Title: DNA topoisomerase 2 (TOP2), Saccharomyces cerevisiae

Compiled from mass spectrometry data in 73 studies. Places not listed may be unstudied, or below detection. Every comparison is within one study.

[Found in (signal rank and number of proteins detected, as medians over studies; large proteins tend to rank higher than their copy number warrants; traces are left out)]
meiotic cells: no. 720 of 2600 (1 study)
cultured cells: no. 1000 of 3400 (57 studies, middle half 680 to 1400)

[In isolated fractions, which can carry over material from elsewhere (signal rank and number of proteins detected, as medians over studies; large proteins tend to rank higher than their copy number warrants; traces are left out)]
cultured cells, chromatin: no. 18 of 4300 (2 studies, 8 to 29)
cultured cells, crude membranes: no. 190 of 3500 (1 study)
cultured cells, carbonate-washed membranes: no. 240 of 2900 (1 study)
cultured cells, vacuoles: no. 180 of 1200 (3 studies, 170 to 540)
cultured cells, ribosomes: no. 250 of 1900 (1 study)
cultured cells, nucleus: no. 390 of 3400 (2 studies, 76 to 710)
cultured cells, insoluble fraction: no. 460 of 3300 (1 study)
cultured cells, mitochondria: no. 610 of 3000 (1 study)
cultured cells, ER membranes, Elo3 immunoisolation: no. 530 of 2100 (1 study)
cultured cells, ER membranes, Rtn1 immunoisolation: no. 560 of 2300 (1 study)
cultured cells, 24,000 g pellet: no. 970 of 3400 (1 study)

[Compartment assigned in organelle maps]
nucleus: yeast cells

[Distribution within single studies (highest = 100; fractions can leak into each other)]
fractions of cultured cells: 12,000 g pellet 100, 24,000 g pellet 97, 6,000 g pellet 96, 3,000 g pellet 95, down to cytosol 5

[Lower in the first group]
rpn4 deletion vs wild type, both untreated [wild-type Saccharomyces cerevisiae cells grown in SCD medium]: 1.6× (n=4)
46 °C for 10 min vs 25 °C [soluble fraction of Saccharomyces cerevisiae cultures]: 3.1× (n=3)
46 °C for 30 min vs 25 °C [soluble fraction of Saccharomyces cerevisiae cultures]: 11× (n=3)
Zeocin vs untreated, in wild-type cells [chromatin fraction of alpha-factor G1-arrested Saccharomyces cerevisiae cells]: 2.1× (n=3)
8 mM DTT (2 h) vs untreated [whole-cell homogenate of Saccharomyces cerevisiae (strain SSY122) cells grown in SCD medium]: 1.6× (n=3)
ethanol vs glucose as carbon source, wild type [Saccharomyces cerevisiae cells]: 4.3× (n=4)

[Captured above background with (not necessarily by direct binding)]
Sgo1-6His-3Flag pull-down vs untagged control [affinity purifications of Sgo1-6His-3Flag from Saccharomyces cerevisiae cells arrested in benomyl vs affinity purifications from Saccharomyces cerevisiae cells arrested in benomyl]: 94× (n=3)
Taf2-Flag pull-down vs untagged strain [anti-FLAG pull-downs from Saccharomyces cerevisiae cells]: quantified only in Taf2 wild type (n=3)
Taf2ΔC1261-Flag pull-down vs untagged strain [anti-FLAG pull-downs from Saccharomyces cerevisiae cells]: quantified only in Taf2 truncated (n=3)
ALFA-tagged Lcb1 lacking transmembrane helix 1 pull-down vs untagged control pull-down [anti-ALFA pull-downs from Saccharomyces cerevisiae cells]: 2.2× (n=3)
Sgo1-FLAG pull-down vs untagged control [anti-FLAG pull-downs of Sgo1-6His-3FLAG from benomyl-arrested Saccharomyces cerevisiae cells vs anti-FLAG pull-downs of untagged Sgo1 from benomyl-arrested Saccharomyces cerevisiae cells]: 3.6× (n=5)

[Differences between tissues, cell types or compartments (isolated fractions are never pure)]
pellet vs supernatant fraction, unstressed [high-speed sedimentation fractions of cross-linked lysate of Saccharomyces cerevisiae cells expressing Myc-tagged Tpk3]: 7.6× higher (n=3)

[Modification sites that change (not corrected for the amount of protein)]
S1252 phosphorylation (P06786): rapamycin for 1 h vs untreated, in npr1 deletion cells [Saccharomyces cerevisiae cells grown in synthetic dextrose complete medium]: 2× lower (n=3)
S1252 phosphorylation (P06786): nitrogen starvation vs exponential growth, wild type [Saccharomyces cerevisiae wild-type cells grown in synthetic dextrose complete medium]: 2.2× lower (n=6)
S1305 phosphorylation (P06786): nitrogen starvation vs exponential growth, wild type [Saccharomyces cerevisiae wild-type cells grown in synthetic dextrose complete medium]: 2.1× higher (n=6)
S1307 phosphorylation (P06786): rapamycin for 1 h vs untreated, in npr1 deletion cells [Saccharomyces cerevisiae cells grown in synthetic dextrose complete medium]: 3.1× higher (n=3)
S1307 phosphorylation (P06786): nitrogen starvation vs exponential growth, wild type [Saccharomyces cerevisiae wild-type cells grown in synthetic dextrose complete medium]: 1.7× higher (n=6)
S1310 phosphorylation (P06786): rapamycin for 1 h vs untreated, in npr1 deletion cells [Saccharomyces cerevisiae cells grown in synthetic dextrose complete medium]: 1.8× higher (n=3)
S1310 phosphorylation (P06786): nitrogen starvation vs exponential growth, wild type [Saccharomyces cerevisiae wild-type cells grown in synthetic dextrose complete medium]: 1.5× higher (n=6)
S1310 phosphorylation (P06786): starvation vs exponential growth [Saccharomyces cerevisiae BY4741 cells]: 3.2× higher (n=2)
S1353 phosphorylation (P06786): starvation vs exponential growth [Saccharomyces cerevisiae BY4741 cells]: 8.4× lower (n=2)
S1356 phosphorylation (P06786): starvation vs exponential growth [Saccharomyces cerevisiae BY4741 cells]: 1.5× higher (n=2)
S1392 phosphorylation (P06786): rapamycin for 1 h vs untreated, in npr1 deletion cells [Saccharomyces cerevisiae cells grown in synthetic dextrose complete medium]: 2.1× higher (n=3)
S1392 phosphorylation (P06786): nitrogen starvation vs exponential growth, wild type [Saccharomyces cerevisiae wild-type cells grown in synthetic dextrose complete medium]: 1.5× higher (n=6)
S2 phosphorylation (P06786): nitrogen starvation vs exponential growth, wild type [Saccharomyces cerevisiae wild-type cells grown in synthetic dextrose complete medium]: 1.8× higher (n=6)
T1250 phosphorylation (P06786): rapamycin for 1 h vs untreated, in npr1 deletion cells [Saccharomyces cerevisiae cells grown in synthetic dextrose complete medium]: 3.3× higher (n=3)
T1250 phosphorylation (P06786): nitrogen starvation vs exponential growth, wild type [Saccharomyces cerevisiae wild-type cells grown in synthetic dextrose complete medium]: 2.4× higher (n=6)
T1250 phosphorylation (P06786): starvation vs exponential growth [Saccharomyces cerevisiae BY4741 cells]: 5.3× higher (n=2)
T1306 phosphorylation (P06786): nitrogen starvation vs exponential growth, wild type [Saccharomyces cerevisiae wild-type cells grown in synthetic dextrose complete medium]: 1.9× higher (n=6)
T1309 phosphorylation (P06786): nitrogen starvation vs exponential growth, wild type [Saccharomyces cerevisiae wild-type cells grown in synthetic dextrose complete medium]: 1.8× higher (n=6)
T1314 phosphorylation (P06786): rapamycin for 1 h vs untreated, in npr1 deletion cells [Saccharomyces cerevisiae cells grown in synthetic dextrose complete medium]: 2.1× higher (n=3)
T1314 phosphorylation (P06786): nitrogen starvation vs exponential growth, wild type [Saccharomyces cerevisiae wild-type cells grown in synthetic dextrose complete medium]: 1.8× higher (n=6)
T1314 phosphorylation (P06786): starvation vs exponential growth [Saccharomyces cerevisiae BY4741 cells]: 2.2× higher (n=2)
T3 phosphorylation (P06786): rapamycin for 1 h vs untreated, in npr1 deletion cells [Saccharomyces cerevisiae cells grown in synthetic dextrose complete medium]: 2× higher (n=3)
T3 phosphorylation (P06786): nitrogen starvation vs exponential growth, wild type [Saccharomyces cerevisiae wild-type cells grown in synthetic dextrose complete medium]: 2.1× higher (n=6)